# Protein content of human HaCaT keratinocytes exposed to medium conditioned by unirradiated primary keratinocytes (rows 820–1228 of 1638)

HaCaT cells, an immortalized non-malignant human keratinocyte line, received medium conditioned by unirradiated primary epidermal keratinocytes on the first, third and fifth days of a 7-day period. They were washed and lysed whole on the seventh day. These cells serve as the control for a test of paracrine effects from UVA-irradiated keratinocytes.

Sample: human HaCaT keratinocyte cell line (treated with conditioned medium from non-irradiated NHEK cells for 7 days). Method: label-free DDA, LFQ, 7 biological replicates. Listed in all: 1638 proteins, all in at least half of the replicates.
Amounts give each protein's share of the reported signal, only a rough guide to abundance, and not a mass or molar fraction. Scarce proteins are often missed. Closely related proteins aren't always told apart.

ZNRD2 (Protein ZNRD2): 170 ppm; PPM1G (Protein phosphatase 1G): 170 ppm; ITPA (Inosine triphosphate pyrophosphatase): 170 ppm; UPP1 (Uridine phosphorylase 1): 170 ppm; AK4 (Adenylate kinase 4, mitochondrial): 170 ppm, found in 6 of 7; IMMT (MICOS complex subunit MIC60): 170 ppm; FXR1 (RNA-binding protein FXR1): 170 ppm; EIF2A (Eukaryotic translation initiation factor 2A): 170 ppm; MYOF (Myoferlin): 170 ppm; GNAI2 (Guanine nucleotide-binding protein G(i) subunit alpha-2): 170 ppm, found in 6 of 7; TFRC (Transferrin receptor protein 1): 170 ppm; ELOC (Elongin-C): 170 ppm; CAPZA2 (F-actin-capping protein subunit alpha-2): 170 ppm; HLA-B (HLA class I histocompatibility antigen, B alpha chain): 170 ppm, found in 6 of 7; VPS35 (Vacuolar protein sorting-associated protein 35): 170 ppm; F3 (Tissue factor): 170 ppm, found in 6 of 7; SF3B1 (Splicing factor 3B subunit 1): 170 ppm; HMGB2 (High mobility group protein B2): 170 ppm, found in 6 of 7; STAT3 (Signal transducer and activator of transcription 3): 170 ppm; SMC4 (Structural maintenance of chromosomes protein 4): 170 ppm.
ATP6V1A (V-type proton ATPase catalytic subunit A): 170 ppm; DCTPP1 (dCTP pyrophosphatase 1): 170 ppm; CYB5A (Cytochrome b5): 160 ppm, found in 6 of 7; PRNP (Major prion protein): 160 ppm, found in 5 of 7; RBM25 (RNA-binding protein 25): 160 ppm; PSMD3 (26S proteasome non-ATPase regulatory subunit 3): 160 ppm; MBNL1 (Muscleblind-like protein 1): 160 ppm, found in 6 of 7; SRSF10 (Serine/arginine-rich splicing factor 10): 160 ppm; KPNA3 (Importin subunit alpha-4): 160 ppm; SGTA (Small glutamine-rich tetratricopeptide repeat-containing protein alpha): 160 ppm; CNN3 (Calponin-3): 160 ppm; THRAP3 (Thyroid hormone receptor-associated protein 3): 160 ppm; DNAJC7 (DnaJ homolog subfamily C member 7): 160 ppm; LRRC59 (Leucine-rich repeat-containing protein 59): 160 ppm; SDHA (Succinate dehydrogenase [ubiquinone] flavoprotein subunit, mitochondrial): 160 ppm; SPTBN1 (Spectrin beta chain, non-erythrocytic 1): 160 ppm; TPR (Nucleoprotein TPR): 160 ppm; SNRPE (Small nuclear ribonucleoprotein E): 160 ppm, found in 6 of 7; RRM1 (Ribonucleoside-diphosphate reductase large subunit): 160 ppm; RAB10 (Ras-related protein Rab-10): 160 ppm, found in 6 of 7.
RBM4/RBM4B (RNA-binding protein 4): 160 ppm; SRSF11 (Serine/arginine-rich splicing factor 11): 160 ppm; FARSB (Phenylalanine--tRNA ligase beta subunit): 160 ppm; TNS4 (Tensin-4): 160 ppm; DSG2 (Desmoglein-2): 160 ppm; ARPC4 (Actin-related protein 2/3 complex subunit 4): 160 ppm; BZW1 (eIF5-mimic protein 2): 160 ppm, found in 6 of 7; TIMM13 (Mitochondrial import inner membrane translocase subunit Tim13): 160 ppm; IFIT3 (Interferon-induced protein with tetratricopeptide repeats 3): 160 ppm; CYC1 (Cytochrome c1, heme protein, mitochondrial): 160 ppm; GIPC1 (PDZ domain-containing protein GIPC1): 160 ppm, found in 6 of 7; TJP1 (Tight junction protein 1): 160 ppm; AP2B1 (AP-2 complex subunit beta): 160 ppm; ADH5 (Alcohol dehydrogenase class-3): 160 ppm, found in 6 of 7; ENSA (Alpha-endosulfine): 160 ppm, found in 6 of 7; NHP2 (H/ACA ribonucleoprotein complex subunit 2): 160 ppm; UMPS (Uridine 5'-monophosphate synthase): 160 ppm; TRIP6 (Thyroid receptor-interacting protein 6): 160 ppm; SAA1/SAA2 (Serum amyloid A-1 protein): 160 ppm, found in 4 of 7; FGFBP1 (Fibroblast growth factor-binding protein 1): 160 ppm.
PPP2CA/PPP2CB (Serine/threonine-protein phosphatase 2A catalytic subunit alpha isoform): 160 ppm; TSNAX (Translin-associated protein X): 160 ppm; BZW2 (eIF5-mimic protein 1): 160 ppm, found in 6 of 7; CKAP4 (Cytoskeleton-associated protein 4): 160 ppm; LRRFIP1 (Leucine-rich repeat flightless-interacting protein 1): 160 ppm; STOML2 (Stomatin-like protein 2, mitochondrial): 150 ppm; VTA1 (Vacuolar protein sorting-associated protein VTA1 homolog): 150 ppm; PKP1 (Plakophilin-1): 150 ppm; UBAP2L (Ubiquitin-associated protein 2-like): 150 ppm; UGP2 (UTP--glucose-1-phosphate uridylyltransferase): 150 ppm; TMPO (Lamina-associated polypeptide 2, isoform alpha): 150 ppm; VPS4B (Vacuolar protein sorting-associated protein 4B): 150 ppm; NXN (Nucleoredoxin): 150 ppm; SUMO1/SUMO1P1 (Small ubiquitin-related modifier 1): 150 ppm; NDUFA8 (NADH dehydrogenase [ubiquinone] 1 alpha subcomplex subunit 8): 150 ppm; BTF3L4 (Transcription factor BTF3 homolog 4): 150 ppm; KPNA4 (Importin subunit alpha-3): 150 ppm, found in 6 of 7; EPB41L1 (Band 4.1-like protein 1): 150 ppm; PPP1CB (Serine/threonine-protein phosphatase PP1-beta catalytic subunit): 150 ppm, found in 5 of 7; S100A13 (Protein S100-A13): 150 ppm.
API5 (Apoptosis inhibitor 5): 150 ppm; GPRC5A (Retinoic acid-induced protein 3): 150 ppm, found in 6 of 7; GSTK1 (Glutathione S-transferase kappa 1): 150 ppm; CPNE1 (Copine-1): 150 ppm; PBDC1 (Protein PBDC1): 150 ppm, found in 6 of 7; MISP (Mitotic interactor and substrate of PLK1): 150 ppm; PTBP3 (Polypyrimidine tract-binding protein 3): 150 ppm; EPCAM (Epithelial cell adhesion molecule): 150 ppm; TOMM22 (Mitochondrial import receptor subunit TOM22 homolog): 150 ppm; LTA4H (Leukotriene A-4 hydrolase): 150 ppm; CCDC86 (Coiled-coil domain-containing protein 86): 150 ppm; DHX15 (ATP-dependent RNA helicase DHX15): 150 ppm; HARS1 (Histidine--tRNA ligase, cytoplasmic): 150 ppm; YARS1 (Tyrosine--tRNA ligase, cytoplasmic): 150 ppm; ENAH (Protein enabled homolog): 150 ppm; SARNP (SAP domain-containing ribonucleoprotein): 150 ppm; GLOD4 (Glyoxalase domain-containing protein 4): 150 ppm; IDH3B (Isocitrate dehydrogenase [NAD] subunit beta, mitochondrial): 150 ppm; UBE2C (Ubiquitin-conjugating enzyme E2 C): 150 ppm; ITGB1 (Integrin beta-1): 150 ppm, found in 6 of 7.
ARPC2 (Actin-related protein 2/3 complex subunit 2): 150 ppm; PDCD6IP (Programmed cell death 6-interacting protein): 150 ppm; SNRNP200 (U5 small nuclear ribonucleoprotein 200 kDa helicase): 150 ppm; RARS1 (Arginine--tRNA ligase, cytoplasmic): 150 ppm; STAU1 (Double-stranded RNA-binding protein Staufen homolog 1): 150 ppm; PRMT1 (Protein arginine N-methyltransferase 1): 140 ppm; SSR4 (Translocon-associated protein subunit delta): 140 ppm; STK24 (Serine/threonine-protein kinase 24): 140 ppm; TOMM70 (Mitochondrial import receptor subunit TOM70): 140 ppm; COASY (Bifunctional coenzyme A synthase): 140 ppm; TES (Testin): 140 ppm; RPA3 (Replication protein A 14 kDa subunit): 140 ppm; STAT1 (Signal transducer and activator of transcription 1-alpha/beta): 140 ppm; POLDIP2 (Polymerase delta-interacting protein 2): 140 ppm; PITPNA (Phosphatidylinositol transfer protein alpha isoform): 140 ppm; CSDE1 (Cold shock domain-containing protein E1): 140 ppm; LUC7L2 (Putative RNA-binding protein Luc7-like 2): 140 ppm; SF3A2 (Splicing factor 3A subunit 2): 140 ppm; NPC2 (NPC intracellular cholesterol transporter 2): 140 ppm; NDUFA5 (NADH dehydrogenase [ubiquinone] 1 alpha subcomplex subunit 5): 140 ppm, found in 5 of 7.
RPRD1B (Regulation of nuclear pre-mRNA domain-containing protein 1B): 140 ppm; CAND1 (Cullin-associated NEDD8-dissociated protein 1): 140 ppm; HSDL2 (Hydroxysteroid dehydrogenase-like protein 2): 140 ppm, found in 6 of 7; MAPK1 (Mitogen-activated protein kinase 1): 140 ppm; PDCD5 (Programmed cell death protein 5): 140 ppm; GCLM (Glutamate--cysteine ligase regulatory subunit): 140 ppm; TCOF1 (Treacle protein): 140 ppm; BAG3 (BAG family molecular chaperone regulator 3): 140 ppm; NUCB1 (Nucleobindin-1): 140 ppm; EDC4 (Enhancer of mRNA-decapping protein 4): 140 ppm; MT-CO2 (Cytochrome c oxidase subunit 2): 140 ppm, found in 6 of 7; TRA2A (Transformer-2 protein homolog alpha): 140 ppm, found in 6 of 7; PSMD6 (26S proteasome non-ATPase regulatory subunit 6): 140 ppm; PPIF (Peptidyl-prolyl cis-trans isomerase F, mitochondrial): 140 ppm; YAP1 (Transcriptional coactivator YAP1): 140 ppm; SNW1 (SNW domain-containing protein 1): 140 ppm, found in 6 of 7; PNN (Pinin): 140 ppm; CAD (Multifunctional protein CAD): 140 ppm; USP14 (Ubiquitin carboxyl-terminal hydrolase 14): 140 ppm; SNRPA1 (U2 small nuclear ribonucleoprotein A'): 140 ppm.
ADK (Adenosine kinase): 140 ppm; PSMB8 (Proteasome subunit beta type-8): 140 ppm; EMG1 (Ribosomal RNA small subunit methyltransferase NEP1): 140 ppm, found in 6 of 7; UCK2 (Uridine-cytidine kinase 2): 140 ppm; NUFIP2 (FMR1-interacting protein NUFIP2): 140 ppm, found in 6 of 7; RAB5C (Ras-related protein Rab-5C): 140 ppm; TXNRD1 (Thioredoxin reductase 1, cytoplasmic): 140 ppm; TMED10 (Transmembrane emp24 domain-containing protein 10): 140 ppm; SBDS (Ribosome maturation protein SBDS): 140 ppm; THBS1 (Thrombospondin-1): 130 ppm; DYNC1I2 (Cytoplasmic dynein 1 intermediate chain 2): 130 ppm; SQOR (Sulfide:quinone oxidoreductase, mitochondrial): 130 ppm; PFAS (Phosphoribosylformylglycinamidine synthase): 130 ppm; BCAS2 (Pre-mRNA-splicing factor SPF27): 130 ppm, found in 6 of 7; PFDN6 (Prefoldin subunit 6): 130 ppm, found in 6 of 7; SNRNP40 (U5 small nuclear ribonucleoprotein 40 kDa protein): 130 ppm; PSMF1 (Proteasome inhibitor PI31 subunit): 130 ppm, found in 5 of 7; ZC3HAV1 (Zinc finger CCCH-type antiviral protein 1): 130 ppm; MCTS1 (Malignant T-cell-amplified sequence 1): 130 ppm; EXOSC6 (Exosome complex component MTR3): 130 ppm.
EIF5B (Eukaryotic translation initiation factor 5B): 130 ppm; FAM120A (Constitutive coactivator of PPAR-gamma-like protein 1): 130 ppm; HMGCS1 (Hydroxymethylglutaryl-CoA synthase, cytoplasmic): 130 ppm; TWF1 (Twinfilin-1): 130 ppm; UPF1 (Regulator of nonsense transcripts 1): 130 ppm; MARS1 (Methionine--tRNA ligase, cytoplasmic): 130 ppm; CHCHD3 (MICOS complex subunit MIC19): 130 ppm; MT1X/MT1G (Metallothionein-1X): 130 ppm, found in 5 of 7; PPL (Periplakin): 130 ppm; MCM5 (DNA replication licensing factor MCM5): 130 ppm; WDR12 (Ribosome biogenesis protein WDR12): 130 ppm; RAE1 (mRNA export factor RAE1): 130 ppm, found in 6 of 7; RBM39 (RNA-binding protein 39): 130 ppm; ACIN1 (Apoptotic chromatin condensation inducer in the nucleus): 130 ppm; USP7 (Ubiquitin carboxyl-terminal hydrolase 7): 130 ppm; PDAP1 (28 kDa heat- and acid-stable phosphoprotein): 130 ppm; SMS (Spermine synthase): 130 ppm; XRN2 (5'-3' exoribonuclease 2): 130 ppm; MMP14 (Matrix metalloproteinase-14): 130 ppm, found in 6 of 7; SMC1A (Structural maintenance of chromosomes protein 1A): 130 ppm.
VBP1 (Prefoldin subunit 3): 130 ppm, found in 6 of 7; LAMP2 (Lysosome-associated membrane glycoprotein 2): 130 ppm, found in 5 of 7; TNC (Tenascin): 130 ppm; H1-0 (Histone H1.0): 130 ppm; PSMB9 (Proteasome subunit beta type-9): 130 ppm; PRPF40A (Pre-mRNA-processing factor 40 homolog A): 130 ppm, found in 6 of 7; SARS1 (Serine--tRNA ligase, cytoplasmic): 130 ppm; PBK (Lymphokine-activated killer T-cell-originated protein kinase): 130 ppm; RDX (Radixin): 130 ppm; DDX39A (ATP-dependent RNA helicase DDX39A): 130 ppm; HAT1 (Histone acetyltransferase type B catalytic subunit): 130 ppm; COPS3 (COP9 signalosome complex subunit 3): 130 ppm, found in 6 of 7; ATP1B3 (Sodium/potassium-transporting ATPase subunit beta-3): 130 ppm, found in 6 of 7; SH3GLB2 (Endophilin-B2): 130 ppm; UBE2M (NEDD8-conjugating enzyme Ubc12): 130 ppm; NUP62 (Nuclear pore glycoprotein p62): 120 ppm, found in 6 of 7; PRMT3 (Protein arginine N-methyltransferase 3): 120 ppm, found in 5 of 7; TK1 (Thymidine kinase, cytosolic): 120 ppm; FERMT1 (Fermitin family homolog 1): 120 ppm; SEC13 (Protein SEC13 homolog): 120 ppm.
PDLIM7 (PDZ and LIM domain protein 7): 120 ppm; GTF2F1 (General transcription factor IIF subunit 1): 120 ppm; EGFR (Epidermal growth factor receptor): 120 ppm, found in 6 of 7; CKS1B (Cyclin-dependent kinases regulatory subunit 1): 120 ppm, found in 6 of 7; CARHSP1 (Calcium-regulated heat-stable protein 1): 120 ppm; SUCLG1 (Succinate--CoA ligase [ADP/GDP-forming] subunit alpha, mitochondrial): 120 ppm, found in 6 of 7; PMPCA (Mitochondrial-processing peptidase subunit alpha): 120 ppm; SCFD1 (Sec1 family domain-containing protein 1): 120 ppm; SOD2 (Superoxide dismutase [Mn], mitochondrial): 120 ppm, found in 5 of 7; HCFC1 (Host cell factor 1): 120 ppm, found in 6 of 7; H1-10 (Histone H1.10): 120 ppm; KIF5B (Kinesin-1 heavy chain): 120 ppm; UQCRB (Cytochrome b-c1 complex subunit 7): 120 ppm, found in 5 of 7; SEPTIN11 (Septin-11): 120 ppm, found in 6 of 7; TOM1L2 (TOM1-like protein 2): 120 ppm, found in 6 of 7; MRPS22 (Small ribosomal subunit protein mS22): 120 ppm; HSD17B4 (Peroxisomal multifunctional enzyme type 2): 120 ppm; BRIX1 (Ribosome biogenesis protein BRX1 homolog): 120 ppm; REXO2 (Oligoribonuclease, mitochondrial): 120 ppm, found in 6 of 7; CIRBP (Cold-inducible RNA-binding protein): 120 ppm, found in 6 of 7.
IRF2BP2 (Interferon regulatory factor 2-binding protein 2): 120 ppm; PACSIN2 (Protein kinase C and casein kinase substrate in neurons protein 2): 120 ppm; SF3B5 (Splicing factor 3B subunit 5): 120 ppm, found in 6 of 7; KCTD12 (BTB/POZ domain-containing protein KCTD12): 120 ppm; MAT2B (Methionine adenosyltransferase 2 subunit beta): 120 ppm, found in 6 of 7; HNRNPUL1 (Heterogeneous nuclear ribonucleoprotein U-like protein 1): 120 ppm, found in 5 of 7; PPME1 (Protein phosphatase methylesterase 1): 120 ppm; EIF4G2 (Eukaryotic translation initiation factor 4 gamma 2): 120 ppm; SRRT (Serrate RNA effector molecule homolog): 120 ppm; NDUFB10 (NADH dehydrogenase [ubiquinone] 1 beta subcomplex subunit 10): 120 ppm, found in 6 of 7; NDUFA10 (NADH dehydrogenase [ubiquinone] 1 alpha subcomplex subunit 10, mitochondrial): 120 ppm, found in 6 of 7; GFPT1 (Glutamine--fructose-6-phosphate aminotransferase [isomerizing] 1): 120 ppm, found in 6 of 7; CTNNBL1 (Beta-catenin-like protein 1): 120 ppm; TRMT6 (tRNA (adenine(58)-N(1))-methyltransferase non-catalytic subunit TRM6): 120 ppm; SF3B6 (Splicing factor 3B subunit 6): 120 ppm; DDX19A (ATP-dependent RNA helicase DDX19A): 120 ppm; ADSL (Adenylosuccinate lyase): 120 ppm; CIAPIN1 (Anamorsin): 120 ppm; SLC1A5 (Neutral amino acid transporter B(0)): 110 ppm; PPP1R13L (RelA-associated inhibitor): 110 ppm.
PRPS1 (Ribose-phosphate pyrophosphokinase 1): 110 ppm, found in 6 of 7; PQBP1 (Polyglutamine-binding protein 1): 110 ppm, found in 6 of 7; RBX1 (E3 ubiquitin-protein ligase RBX1): 110 ppm, found in 6 of 7; SRRM2 (Serine/arginine repetitive matrix protein 2): 110 ppm; ILKAP (Integrin-linked kinase-associated serine/threonine phosphatase 2C): 110 ppm, found in 6 of 7; CRYZ (Quinone oxidoreductase): 110 ppm; GLS (Glutaminase kidney isoform, mitochondrial): 110 ppm; BLVRA (Biliverdin reductase A): 110 ppm; TIPRL (TIP41-like protein): 110 ppm; QARS1 (Glutamine--tRNA ligase): 110 ppm; ARFGAP2 (ADP-ribosylation factor GTPase-activating protein 2): 110 ppm; SDF4 (45 kDa calcium-binding protein): 110 ppm; ETF1 (Eukaryotic peptide chain release factor subunit 1): 110 ppm; LIN7C (Protein lin-7 homolog C): 110 ppm, found in 6 of 7; IGF2BP2 (Insulin-like growth factor 2 mRNA-binding protein 2): 110 ppm; TSFM (Elongation factor Ts, mitochondrial): 110 ppm; CTPS1 (CTP synthase 1): 110 ppm; SPATS2L (SPATS2-like protein): 110 ppm; CLUH (Clustered mitochondria protein homolog): 110 ppm; DDX18 (ATP-dependent RNA helicase DDX18): 110 ppm.
CELF1 (CUGBP Elav-like family member 1): 110 ppm; NOP58 (Nucleolar protein 58): 110 ppm; PDCD10 (Programmed cell death protein 10): 110 ppm; CSTF2/CSTF2T (Cleavage stimulation factor subunit 2): 110 ppm; ATXN2L (Ataxin-2-like protein): 110 ppm; TPM1 (Tropomyosin alpha-1 chain): 110 ppm, found in 5 of 7; NOP2 (28S rRNA (cytosine(4447)-C(5))-methyltransferase): 110 ppm; CANX (Calnexin): 110 ppm; EBNA1BP2 (Probable rRNA-processing protein EBP2): 110 ppm; FLII (Protein flightless-1 homolog): 110 ppm; NCBP1 (Nuclear cap-binding protein subunit 1): 110 ppm, found in 6 of 7; MTCH2 (Mitochondrial carrier homolog 2): 110 ppm, found in 5 of 7; NDUFS6 (NADH dehydrogenase [ubiquinone] iron-sulfur protein 6, mitochondrial): 110 ppm, found in 6 of 7; PSMD9 (26S proteasome non-ATPase regulatory subunit 9): 110 ppm; ALPP (Alkaline phosphatase, placental type): 110 ppm, found in 6 of 7; PDCD6 (Programmed cell death protein 6): 110 ppm, found in 6 of 7; BAG2 (BAG family molecular chaperone regulator 2): 110 ppm, found in 6 of 7; NSUN2 (RNA cytosine C(5)-methyltransferase NSUN2): 110 ppm; DLAT (Dihydrolipoyllysine-residue acetyltransferase component of pyruvate dehydrogenase complex, mitochondrial): 110 ppm; CUTA (Protein CutA): 110 ppm, found in 5 of 7.
TSN (Translin): 110 ppm, found in 6 of 7; EHD2 (EH domain-containing protein 2): 110 ppm; DECR1 (2,4-dienoyl-CoA reductase [(3E)-enoyl-CoA-producing], mitochondrial): 110 ppm, found in 6 of 7; RRS1 (Ribosome biogenesis regulatory protein homolog): 110 ppm; DIAPH1 (Protein diaphanous homolog 1): 110 ppm; TCEA1 (Transcription elongation factor A protein 1): 110 ppm, found in 6 of 7; NTMT1 (N-terminal Xaa-Pro-Lys N-methyltransferase 1): 110 ppm; ADISSP (Adipose-secreted signaling protein): 110 ppm, found in 6 of 7; LARS1 (Leucine--tRNA ligase, cytoplasmic): 110 ppm; SUCLA2 (Succinate--CoA ligase [ADP-forming] subunit beta, mitochondrial): 110 ppm; TGFBI (Transforming growth factor-beta-induced protein ig-h3): 110 ppm; SEC23B (Protein transport protein Sec23B): 110 ppm; PFDN1 (Prefoldin subunit 1): 110 ppm, found in 6 of 7; DSG3 (Desmoglein-3): 110 ppm, found in 6 of 7; TIAL1 (Nucleolysin TIAR): 100 ppm; GORASP2 (Golgi reassembly-stacking protein 2): 100 ppm; RPN2 (Dolichyl-diphosphooligosaccharide--protein glycosyltransferase subunit 2): 100 ppm, found in 6 of 7; VAT1 (Synaptic vesicle membrane protein VAT-1 homolog): 100 ppm, found in 6 of 7; MRPL45 (Large ribosomal subunit protein mL45): 100 ppm; ITCH (E3 ubiquitin-protein ligase Itchy homolog): 100 ppm.
TBL1XR1 (F-box-like/WD repeat-containing protein TBL1XR1): 100 ppm, found in 6 of 7; SUMF2 (Inactive C-alpha-formylglycine-generating enzyme 2): 100 ppm, found in 6 of 7; PCYT1A (Choline-phosphate cytidylyltransferase A): 100 ppm; NUMA1 (Nuclear mitotic apparatus protein 1): 100 ppm; SHMT1 (Serine hydroxymethyltransferase, cytosolic): 100 ppm; ATP6V1B2 (V-type proton ATPase subunit B, brain isoform): 100 ppm; MTA2 (Metastasis-associated protein MTA2): 100 ppm; PPID (Peptidyl-prolyl cis-trans isomerase D): 100 ppm, found in 6 of 7; SURF6 (Surfeit locus protein 6): 100 ppm, found in 6 of 7; MAPRE2 (Microtubule-associated protein RP/EB family member 2): 100 ppm; HSPA14 (Heat shock 70 kDa protein 14): 100 ppm, found in 5 of 7; MYBBP1A (Myb-binding protein 1A): 100 ppm; CD109 (CD109 antigen): 100 ppm; CCAR2 (Cell cycle and apoptosis regulator protein 2): 100 ppm; GRWD1 (Glutamate-rich WD repeat-containing protein 1): 100 ppm, found in 6 of 7; DPY30 (Protein dpy-30 homolog): 100 ppm, found in 4 of 7; NOB1 (RNA-binding protein NOB1): 100 ppm, found in 6 of 7; NOP56 (Nucleolar protein 56): 100 ppm; NDUFS8 (NADH dehydrogenase [ubiquinone] iron-sulfur protein 8, mitochondrial): 100 ppm, found in 6 of 7; DCTN2 (Dynactin subunit 2): 100 ppm.
HMBS (Porphobilinogen deaminase): 100 ppm, found in 6 of 7; SOX15 (Transcription factor SOX-15): 100 ppm; ECPAS (Proteasome adapter and scaffold protein ECM29): 100 ppm; UGDH (UDP-glucose 6-dehydrogenase): 100 ppm; CARS1 (Cysteine--tRNA ligase, cytoplasmic): 100 ppm; AIFM1 (Apoptosis-inducing factor 1, mitochondrial): 100 ppm; PRMT5 (Protein arginine N-methyltransferase 5): 100 ppm; OGDH (2-oxoglutarate dehydrogenase complex component E1): 100 ppm; PIN4 (Peptidyl-prolyl cis-trans isomerase NIMA-interacting 4): 100 ppm, found in 6 of 7; AIP (AH receptor-interacting protein): 100 ppm, found in 6 of 7; HIBADH (3-hydroxyisobutyrate dehydrogenase, mitochondrial): 100 ppm; DKC1 (H/ACA ribonucleoprotein complex subunit DKC1): 100 ppm; CLIC4 (Chloride intracellular channel protein 4): 100 ppm; POLR2H (DNA-directed RNA polymerases I, II, and III subunit RPABC3): 100 ppm, found in 6 of 7; DPYSL3 (Dihydropyrimidinase-related protein 3): 100 ppm; AFAP1L2 (Actin filament-associated protein 1-like 2): 100 ppm; MANF (Mesencephalic astrocyte-derived neurotrophic factor): 100 ppm, found in 6 of 7; RRBP1 (Ribosome-binding protein 1): 99 ppm; PPP1R7 (Protein phosphatase 1 regulatory subunit 7): 99 ppm; PAWR (PRKC apoptosis WT1 regulator protein): 99 ppm.
BOP1 (Ribosome biogenesis protein BOP1): 99 ppm; UFD1 (Ubiquitin recognition factor in ER-associated degradation protein 1): 99 ppm; DNM1L (Dynamin-1-like protein): 99 ppm; SLK (STE20-like serine/threonine-protein kinase): 99 ppm; CBR3 (Carbonyl reductase [NADPH] 3): 99 ppm, found in 4 of 7; DNAJB1 (DnaJ homolog subfamily B member 1): 98 ppm; MAP4 (Microtubule-associated protein 4): 97 ppm, found in 6 of 7; GPX1 (Glutathione peroxidase 1): 97 ppm, found in 6 of 7; TUBG1/TUBG2 (Tubulin gamma-1 chain): 97 ppm; NPTN (Neuroplastin): 97 ppm, found in 6 of 7; PRPF4 (U4/U6 small nuclear ribonucleoprotein Prp4): 97 ppm; SEC16A (Protein transport protein Sec16A): 97 ppm; AP1B1 (AP-1 complex subunit beta-1): 96 ppm; PEA15 (Astrocytic phosphoprotein PEA-15): 96 ppm; COPS7A (COP9 signalosome complex subunit 7a): 96 ppm, found in 5 of 7; PRKDC (DNA-dependent protein kinase catalytic subunit): 96 ppm; PMPCB (Mitochondrial-processing peptidase subunit beta): 96 ppm; DNAJC9 (DnaJ homolog subfamily C member 9): 96 ppm, found in 6 of 7; DNAJB11 (DnaJ homolog subfamily B member 11): 96 ppm; PFDN4 (Prefoldin subunit 4): 96 ppm, found in 5 of 7.
PDLIM4 (PDZ and LIM domain protein 4): 96 ppm; MYG1 (MYG1 exonuclease): 95 ppm, found in 6 of 7; CHLSN (Protein cholesin): 95 ppm, found in 6 of 7; CLINT1 (Clathrin interactor 1): 95 ppm; LAP3 (Cytosol aminopeptidase): 95 ppm; U2SURP (U2 snRNP-associated SURP motif-containing protein): 95 ppm; MAP2K2 (Dual specificity mitogen-activated protein kinase kinase 2): 94 ppm, found in 6 of 7; APEH (Acylamino-acid-releasing enzyme): 94 ppm; CDH1 (Cadherin-1): 94 ppm, found in 4 of 7; SNRPF (Small nuclear ribonucleoprotein F): 94 ppm, found in 5 of 7; ABCF2 (ATP-binding cassette sub-family F member 2): 93 ppm; ECI1 (Enoyl-CoA delta isomerase 1, mitochondrial): 93 ppm; NMT1 (Glycylpeptide N-tetradecanoyltransferase 1): 93 ppm; FAH (Fumarylacetoacetase): 93 ppm; FHL2 (Four and a half LIM domains protein 2): 93 ppm, found in 6 of 7; DNPH1 (5-hydroxymethyl-dUMP N-hydrolase): 93 ppm, found in 5 of 7; GET3 (ATPase GET3): 93 ppm; UCHL5 (Ubiquitin carboxyl-terminal hydrolase isozyme L5): 92 ppm; AP2A1 (AP-2 complex subunit alpha-1): 92 ppm; USO1 (General vesicular transport factor p115): 92 ppm.
SNX3 (Sorting nexin-3): 92 ppm; TRMT10C (tRNA methyltransferase 10 homolog C): 92 ppm; POLE3 (DNA polymerase epsilon subunit 3): 92 ppm, found in 6 of 7; AGPS (Alkyldihydroxyacetonephosphate synthase, peroxisomal): 91 ppm; PPP1CC (Serine/threonine-protein phosphatase PP1-gamma catalytic subunit): 91 ppm, found in 6 of 7; TOP2A (DNA topoisomerase 2-alpha): 91 ppm; INF2 (Inverted formin-2): 91 ppm, found in 6 of 7; ATXN10 (Ataxin-10): 91 ppm; MTREX (Exosome RNA helicase MTR4): 91 ppm; EIF3K (Eukaryotic translation initiation factor 3 subunit K): 91 ppm; ALDH18A1 (Delta-1-pyrroline-5-carboxylate synthase): 91 ppm; VARS1 (Valine--tRNA ligase): 91 ppm; RPA1 (Replication protein A 70 kDa DNA-binding subunit): 91 ppm; TAPBP (Tapasin): 90 ppm, found in 4 of 7; SAE1 (SUMO-activating enzyme subunit 1): 90 ppm; TOR1AIP1 (Torsin-1A-interacting protein 1): 90 ppm; FAM98B (Protein FAM98B): 90 ppm; F11R (Junctional adhesion molecule A): 90 ppm, found in 6 of 7; IMPDH1 (Inosine-5'-monophosphate dehydrogenase 1): 90 ppm; ADRM1 (Proteasomal ubiquitin receptor ADRM1): 90 ppm.
CRYBG1 (Beta/gamma crystallin domain-containing protein 1): 90 ppm; ALCAM (CD166 antigen): 89 ppm, found in 6 of 7; NUDT1 (Oxidized purine nucleoside triphosphate hydrolase): 89 ppm, found in 6 of 7; PDLIM5 (PDZ and LIM domain protein 5): 89 ppm; GPD2 (Glycerol-3-phosphate dehydrogenase, mitochondrial): 89 ppm; CCDC6 (Coiled-coil domain-containing protein 6): 89 ppm; RNPS1 (RNA-binding protein with serine-rich domain 1): 89 ppm; CNP (2',3'-cyclic-nucleotide 3'-phosphodiesterase): 89 ppm, found in 6 of 7; TPP2 (Tripeptidyl-peptidase 2): 89 ppm.